**F-box protein 42 (Fbxo42), Rattus norvegicus**

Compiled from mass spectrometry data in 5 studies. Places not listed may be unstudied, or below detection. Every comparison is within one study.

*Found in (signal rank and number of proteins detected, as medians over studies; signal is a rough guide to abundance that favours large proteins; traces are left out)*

  spinal cord — no. 1000 of 6700 (2 studies, 260 to 1800)
  hippocampus — no. 4400 of 8500 (2 studies, 2800 to 6000)
  heart primordium — no. 4600 of 7200 (1 study)